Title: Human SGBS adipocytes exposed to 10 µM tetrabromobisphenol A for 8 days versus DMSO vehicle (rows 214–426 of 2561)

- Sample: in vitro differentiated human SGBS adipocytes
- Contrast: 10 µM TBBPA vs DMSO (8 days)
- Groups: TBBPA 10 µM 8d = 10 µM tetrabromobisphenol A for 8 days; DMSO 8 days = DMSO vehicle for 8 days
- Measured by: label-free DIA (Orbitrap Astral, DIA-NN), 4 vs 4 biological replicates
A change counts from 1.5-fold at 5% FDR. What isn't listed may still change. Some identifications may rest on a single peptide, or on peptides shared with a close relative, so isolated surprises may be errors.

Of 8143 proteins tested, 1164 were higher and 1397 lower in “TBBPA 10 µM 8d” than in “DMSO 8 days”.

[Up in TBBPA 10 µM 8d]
- ERN1, Serine/threonine-protein kinase/endoribonuclease IRE1: 4.2-fold, q=1e-06
- MOCOS, Molybdenum cofactor sulfurase: 4.2-fold, q=2e-08
- LTBP1, Latent-transforming growth factor beta-binding protein 1: 4.1-fold, q=3e-06
- MOSPD1, Motile sperm domain-containing protein 1: 4.1-fold, q=0.0003
- TUBE1, Tubulin epsilon chain: 4-fold, q=1e-05
- PLEKHB2, Pleckstrin homology domain-containing family B member 2: 4-fold, q=0.0002
- ITPRIP, Inositol 1,4,5-trisphosphate receptor-interacting protein: 4-fold, q=1e-05
- MMP2, 72 kDa type IV collagenase: 4-fold, q=7e-07
- MFAP5, Microfibrillar-associated protein 5: 3.9-fold, q=0.0001
- ASB1, Ankyrin repeat and SOCS box protein 1: 3.9-fold, q=1e-06
- TMEM127, Transmembrane protein 127: 3.9-fold, q=8e-07
- FKBP11, Peptidyl-prolyl cis-trans isomerase FKBP11: 3.9-fold, q=5e-07
- TDP2, Tyrosyl-DNA phosphodiesterase 2: 3.9-fold, q=1e-06
- SEC23B, Protein transport protein Sec23B: 3.9-fold, q=6e-08
- NRP1, Neuropilin-1: 3.8-fold, q=6e-08
- FER1L6, Fer-1-like protein 6: 3.8-fold, q=8e-06
- SERPINB2, Plasminogen activator inhibitor 2: 3.8-fold, q=3e-06
- TMEM242, Transmembrane protein 242: 3.7-fold, q=3e-05
- FBXO10, F-box only protein 10: 3.7-fold, q=0.005
- SRPX2, Sushi repeat-containing protein SRPX2: 3.7-fold, q=5e-05
- UNC5B, Netrin receptor UNC5B: 3.7-fold, q=1e-06
- SEC61B, Protein transport protein Sec61 subunit beta: 3.6-fold, q=7e-09
- TFPI2, Tissue factor pathway inhibitor 2: 3.6-fold, q=0.0004
- H2AX, Histone H2AX: 3.6-fold, q=7e-06
- GYPC, Glycophorin-C: 3.6-fold, q=0.02
- MFSD14B, Hippocampus abundant transcript-like protein 1: 3.6-fold, q=5e-05
- SOD2, Superoxide dismutase [Mn], mitochondrial: 3.6-fold, q=9e-05
- CSGALNACT2, Chondroitin sulfate N-acetylgalactosaminyltransferase 2: 3.5-fold, q=0.0002
- HAPLN1, Hyaluronan and proteoglycan link protein 1: 3.5-fold, q=3e-07
- SLC30A4, Probable proton-coupled zinc antiporter SLC30A4: 3.5-fold, q=0.002
- PLIN2, Perilipin-2: 3.5-fold, q=7e-09
- SEC61G, Protein transport protein Sec61 subunit gamma: 3.5-fold, q=0.02
- RNASE4, Ribonuclease 4: 3.5-fold, q=4e-05
- NDFIP2, NEDD4 family-interacting protein 2: 3.5-fold, q=0.0001
- SLC3A2, Amino acid transporter heavy chain SLC3A2: 3.4-fold, q=6e-08
- HNRNPC, Heterogeneous nuclear ribonucleoproteins C1/C2: 3.4-fold, q=7e-07
- SLC2A3, Solute carrier family 2, facilitated glucose transporter member 3: 3.4-fold, q=2e-07
- TSPAN15, Tetraspanin-15: 3.4-fold, q=2e-05
- DTNA, Dystrobrevin alpha: 3.4-fold, q=0.03
- AGMO, Alkylglycerol monooxygenase: 3.3-fold, q=0.006
- TRIM27, Zinc finger protein RFP: 3.3-fold, q=0.002
- CCDC91, Coiled-coil domain-containing protein 91: 3.2-fold, q=0.0005
- SLC7A5, Large neutral amino acids transporter small subunit 1: 3.2-fold, q=1e-06
- PSMB9, Proteasome subunit beta type-9: 3.2-fold, q=6e-05
- INPP4B, Inositol polyphosphate 4-phosphatase type II: 3.2-fold, q=0.04
- CCDC59, Thyroid transcription factor 1-associated protein 26: 3.2-fold, q=0.01
- WARS1, Tryptophan--tRNA ligase, cytoplasmic: 3.2-fold, q=7e-09
- CRELD1, Protein disulfide isomerase CRELD1: 3.2-fold, q=1e-05
- NDRG1, Protein NDRG1: 3.2-fold, q=4e-05
- SLIT2, Slit homolog 2 protein: 3.2-fold, q=3e-05
- CTH, Cystathionine gamma-lyase: 3.2-fold, q=1e-08
- IGFBP6, Insulin-like growth factor-binding protein 6: 3.2-fold, q=0.0005
- SEC61A1, Protein transport protein Sec61 subunit alpha isoform 1: 3.1-fold, q=1e-07
- MAP1LC3B2/MAP1LC3B, Microtubule-associated protein 1 light chain 3 beta 2: 3.1-fold, q=0.0008
- SLC38A2, Sodium-coupled neutral amino acid symporter 2: 3.1-fold, q=2e-06
- SLC26A11, Sodium-independent sulfate anion transporter: 3.1-fold, q=1e-06
- CCN1, CCN family member 1: 3.1-fold, q=2e-06
- SLC39A14, Metal cation symporter ZIP14: 3.1-fold, q=1e-07
- IFI16, Gamma-interferon-inducible protein 16: 3.1-fold, q=4e-06
- ICAM1, Intercellular adhesion molecule 1: 3.1-fold, q=3e-06
- SYNGR2, Synaptogyrin-2: 3.1-fold, q=7e-07
- NCEH1, Neutral cholesterol ester hydrolase 1: 3.1-fold, q=2e-06
- ATF6, Cyclic AMP-dependent transcription factor ATF-6 alpha: 3-fold, q=3e-06
- ANGPTL1, Angiopoietin-related protein 1: 3-fold, q=0.01
- OSTC, Oligosaccharyltransferase complex subunit OSTC: 3-fold, q=5e-06
- TNFRSF10A, Tumor necrosis factor receptor superfamily member 10A: 3-fold, q=0.001
- KLHL11, Kelch-like protein 11: 3-fold, q=0.0002
- NTN4, Netrin-4: 3-fold, q=5e-05
- SLC25A32, Solute carrier family 25 member 32: 3-fold, q=8e-06
- CD55, Complement decay-accelerating factor: 3-fold, q=1e-06
- ANKRD46, Ankyrin repeat domain-containing protein 46: 3-fold, q=4e-05
- CPNE8, Copine-8: 3-fold, q=1e-05
- EVA1A, Protein eva-1 homolog A: 3-fold, q=0.02
- QSOX1, Sulfhydryl oxidase 1: 2.9-fold, q=1e-06
- CISD2, CDGSH iron-sulfur domain-containing protein 2: 2.9-fold, q=2e-08
- WIPI1, WD repeat domain phosphoinositide-interacting protein 1: 2.9-fold, q=1e-07
- SLC31A1, High affinity copper uptake protein 1: 2.9-fold, q=1e-05
- LOXL1, Lysyl oxidase homolog 1: 2.9-fold, q=8e-06
- CBLB, E3 ubiquitin-protein ligase CBL-B: 2.9-fold, q=2e-05
- H2BC18/H2BC9/H2BC5/…, Histone H2B type 2-F: 2.9-fold, q=0.0002
- IL18R1, Interleukin-18 receptor 1: 2.9-fold, q=0.002
- CCDC90B, Coiled-coil domain-containing protein 90B, mitochondrial: 2.9-fold, q=1e-05
- UQCC5, Ubiquinol-cytochrome c reductase complex assembly factor 5: 2.9-fold, q=0.0003
- SETD7, Histone-lysine N-methyltransferase SETD7: 2.9-fold, q=1e-05
- ATP6V0A2, V-type proton ATPase 116 kDa subunit a 2: 2.9-fold, q=1e-07
- BGN, Biglycan: 2.9-fold, q=7e-05
- SFT2D2, Vesicle transport protein SFT2B: 2.9-fold, q=2e-06
- CNPY2, Protein canopy homolog 2: 2.9-fold, q=0.0007
- SERPINI1, Neuroserpin: 2.9-fold, q=1e-05
- BCAT1, Branched-chain-amino-acid aminotransferase, cytosolic: 2.9-fold, q=1e-05
- KHDRBS3, KH domain-containing, RNA-binding, signal transduction-associated protein 3: 2.9-fold, q=3e-05

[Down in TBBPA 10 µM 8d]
- LMF2, Lipase maturation factor 2: 4.5-fold, q=1e-08
- KANK1, KN motif and ankyrin repeat domain-containing protein 1: 4.5-fold, q=5e-07
- RRM1, Ribonucleoside-diphosphate reductase large subunit: 4.5-fold, q=1e-08
- NUAK1, NUAK family SNF1-like kinase 1: 4.5-fold, q=7e-05
- CKS1B, Cyclin-dependent kinases regulatory subunit 1: 4.4-fold, q=0.03
- MRPL42, Large ribosomal subunit protein mL42: 4.4-fold, q=9e-05
- MINDY1, Ubiquitin carboxyl-terminal hydrolase MINDY-1: 4.4-fold, q=4e-07
- MAP2K6, Dual specificity mitogen-activated protein kinase kinase 6: 4.4-fold, q=1e-07
- SDF2, Stromal cell-derived factor 2: 4.4-fold, q=1e-08
- CYGB, Cytoglobin: 4.3-fold, q=2e-07
- IRF2BPL, Probable E3 ubiquitin-protein ligase IRF2BPL: 4.3-fold, q=6e-07
- FPGS, Folylpolyglutamate synthase, mitochondrial: 4.3-fold, q=4e-07
- ADH4, All-trans-retinol dehydrogenase [NAD(+)] ADH4: 4.3-fold, q=0.0007
- TOR3A, Torsin-3A: 4.3-fold, q=9e-07
- RBPMS, RNA-binding protein with multiple splicing: 4.3-fold, q=6e-06
- ACSL6, Long-chain-fatty-acid--CoA ligase 6: 4.2-fold, q=1e-06
- FGFR1, Fibroblast growth factor receptor 1: 4.2-fold, q=4e-06
- OBSL1, Obscurin-like protein 1: 4.2-fold, q=1e-07
- SLC2A5, Solute carrier family 2, facilitated glucose transporter member 5: 4.1-fold, q=1e-07
- PIGN, GPI ethanolamine phosphate transferase 1: 4.1-fold, q=2e-05
- SGK2, Serine/threonine-protein kinase Sgk2: 4.1-fold, q=2e-06
- KANK2, KN motif and ankyrin repeat domain-containing protein 2: 4.1-fold, q=1e-08
- TRMT10C, tRNA methyltransferase 10 homolog C: 4.1-fold, q=3e-09
- PIGM, GPI alpha-1,4-mannosyltransferase I, catalytic subunit: 4-fold, q=7e-05
- KIF26B, Kinesin-like protein KIF26B: 4-fold, q=8e-05
- CCDC92, Coiled-coil domain-containing protein 92: 4-fold, q=5e-07
- PLXNA3, Plexin-A3: 4-fold, q=1e-05
- WLS, Protein wntless homolog: 3.9-fold, q=4e-07
- MRM2, rRNA methyltransferase 2, mitochondrial: 3.9-fold, q=3e-05
- POGLUT1, Protein O-glucosyltransferase 1: 3.9-fold, q=2e-07
- PRORP, Mitochondrial ribonuclease P catalytic subunit: 3.9-fold, q=1e-06
- IRS1, Insulin receptor substrate 1: 3.9-fold, q=5e-07
- SLC35E2B, Solute carrier family 35 member E2B: 3.9-fold, q=2e-05
- PRELP, Prolargin: 3.8-fold, q=0.0001
- HEXIM1, Protein HEXIM1: 3.8-fold, q=7e-06
- EFS, Embryonal Fyn-associated substrate: 3.8-fold, q=4e-07
- MTG1, Mitochondrial ribosome-associated GTPase 1: 3.8-fold, q=2e-06
- SLC47A1, Multidrug and toxin extrusion protein 1: 3.8-fold, q=6e-05
- TYRO3, Tyrosine-protein kinase receptor TYRO3: 3.8-fold, q=1e-06
- SLC38A10, Solute carrier family 38 member 10: 3.8-fold, q=5e-08
- MRPL16, Large ribosomal subunit protein uL16m: 3.8-fold, q=1e-07
- ECSIT, Evolutionarily conserved signaling intermediate in Toll pathway, mitochondrial: 3.8-fold, q=1e-06
- JPH2, Junctophilin-2: 3.7-fold, q=0.02
- APBB1IP, Amyloid beta A4 precursor protein-binding family B member 1-interacting protein: 3.7-fold, q=5e-07
- FAM219B, Protein FAM219B: 3.7-fold, q=2e-05
- S100A4, Protein S100-A4: 3.7-fold, q=2e-07
- RFTN1, Raftlin: 3.7-fold, q=4e-07
- CEBPA, CCAAT/enhancer-binding protein alpha: 3.7-fold, q=0.0002
- TWF2, Twinfilin-2: 3.7-fold, q=9e-09
- MRPL3, Large ribosomal subunit protein uL3m: 3.7-fold, q=2e-08
- GSTA2/GSTA1, Glutathione S-transferase A2: 3.7-fold, q=0.001
- PPP1R1B, Protein phosphatase 1 regulatory subunit 1B: 3.7-fold, q=2e-06
- SDF4, 45 kDa calcium-binding protein: 3.7-fold, q=2e-06
- C2orf42, Uncharacterized protein C2orf42: 3.6-fold, q=0.0001
- GFAP, Glial fibrillary acidic protein: 3.6-fold, q=3e-07
- ANKRD35, Ankyrin repeat domain-containing protein 35: 3.6-fold, q=7e-09
- ABCA1, Phospholipid-transporting ATPase ABCA1: 3.6-fold, q=3e-08
- GTF2I, General transcription factor II-I: 3.6-fold, q=1e-08
- DCAF6, DDB1- and CUL4-associated factor 6: 3.6-fold, q=2e-07
- INSIG1, Insulin-induced gene 1 protein: 3.6-fold, q=2e-05
- ACAD9, Complex I assembly factor ACAD9, mitochondrial: 3.6-fold, q=2e-08
- ISLR, Immunoglobulin superfamily containing leucine-rich repeat protein: 3.6-fold, q=0.0002
- SARDH, Sarcosine dehydrogenase, mitochondrial: 3.6-fold, q=1e-06
- NADK, NAD kinase: 3.6-fold, q=1e-06
- COL4A2, Collagen alpha-2(IV) chain: 3.6-fold, q=2e-07
- STAT5A, Signal transducer and activator of transcription 5A: 3.5-fold, q=4e-08
- VWA1, von Willebrand factor A domain-containing protein 1: 3.5-fold, q=7e-05
- PPP2R1B, Serine/threonine-protein phosphatase 2A 65 kDa regulatory subunit A beta isoform: 3.5-fold, q=2e-06
- CSPG4, Chondroitin sulfate proteoglycan 4: 3.5-fold, q=3e-08
- SLC6A8, Sodium- and chloride-dependent creatine transporter 1: 3.5-fold, q=3e-06
- FASN, Fatty acid synthase: 3.5-fold, q=3e-08
- MRPL45, Large ribosomal subunit protein mL45: 3.5-fold, q=2e-08
- QPRT, Nicotinate-nucleotide pyrophosphorylase [carboxylating]: 3.5-fold, q=1e-07
- NID2, Nidogen-2: 3.5-fold, q=1e-08
- FGD4, FYVE, RhoGEF and PH domain-containing protein 4: 3.4-fold, q=6e-07
- PIGV, GPI alpha-1,6-mannosyltransferase 2: 3.4-fold, q=0.0001
- COL1A2, Collagen alpha-2(I) chain: 3.4-fold, q=5e-07
- MRPL33, Large ribosomal subunit protein bL33m: 3.4-fold, q=1e-06
- ARHGAP20, Rho GTPase-activating protein 20: 3.4-fold, q=6e-05
- MRPL52, Large ribosomal subunit protein mL52: 3.4-fold, q=5e-06
- FGD3, FYVE, RhoGEF and PH domain-containing protein 3: 3.4-fold, q=0.0006
- FAM171A2, Protein FAM171A2: 3.4-fold, q=2e-05
- FNBP1L, Formin-binding protein 1-like: 3.4-fold, q=4e-07
- C5AR1, C5a anaphylatoxin chemotactic receptor 1: 3.4-fold, q=0.0002
- TBC1D4, TBC1 domain family member 4: 3.4-fold, q=5e-08
- FKBP5, Peptidyl-prolyl cis-trans isomerase FKBP5: 3.4-fold, q=1e-06
- SIDT2, SID1 transmembrane family member 2: 3.4-fold, q=2e-06
- CLMN, Calmin: 3.4-fold, q=2e-07
- PLCD4, 1-phosphatidylinositol 4,5-bisphosphate phosphodiesterase delta-4: 3.4-fold, q=2e-07
- SLC35E1, Solute carrier family 35 member E1: 3.4-fold, q=7e-06

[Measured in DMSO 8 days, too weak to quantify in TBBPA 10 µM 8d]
- DSEL, Dermatan-sulfate epimerase-like protein: 4/4 replicates
- TMEM39B, Transmembrane protein 39B: 4/4 replicates
- PRRG1, Transmembrane gamma-carboxyglutamic acid protein 1: 4/4 replicates
- BACE2, Beta-secretase 2: 4/4 replicates
- VEGFB, Vascular endothelial growth factor B: 4/4 replicates
- UBL7, Ubiquitin-like protein 7: 4/4 replicates
- COL2A1, Collagen alpha-1(II) chain: 4/4 replicates
- KAT2B, Histone acetyltransferase KAT2B: 4/4 replicates
- ABCA5, Cholesterol transporter ABCA5: 4/4 replicates
- VSTM4, V-set and transmembrane domain-containing protein 4: 4/4 replicates
- GPR155, Lysosomal cholesterol signaling protein: 4/4 replicates
- SPTLC3, Serine palmitoyltransferase 3: 4/4 replicates
- RARA, Retinoic acid receptor alpha: 4/4 replicates
- RAD17, Cell cycle checkpoint protein RAD17: 4/4 replicates
- SPRY3, Protein sprouty homolog 3: 4/4 replicates
- CCDC28B, Coiled-coil domain-containing protein 28B: 4/4 replicates
- ERICH1, Glutamate-rich protein 1: 4/4 replicates
- MSL1, Male-specific lethal 1 homolog: 4/4 replicates
- HYCC2, Hyccin 2: 4/4 replicates
- PCNX3, Pecanex-like protein 3: 4/4 replicates
- PHTF1, Protein PHTF1: 4/4 replicates
- PTOV1, Prostate tumor-overexpressed gene 1 protein: 4/4 replicates
- FBXO28, F-box only protein 28: 4/4 replicates
- TRIM6, Tripartite motif-containing protein 6: 4/4 replicates
- TMPRSS5, Transmembrane protease serine 5: 4/4 replicates
- SP110, Sp110 nuclear body protein: 4/4 replicates
- NEDD9, Enhancer of filamentation 1: 4/4 replicates
- C16orf89, UPF0764 protein C16orf89: 4/4 replicates
- PHF21A, PHD finger protein 21A: 4/4 replicates
- ACTB, Actin, cytoplasmic 1: 4/4 replicates
- IGF1, Insulin-like growth factor 1: 4/4 replicates
- UBOX5, RING finger protein 37: 4/4 replicates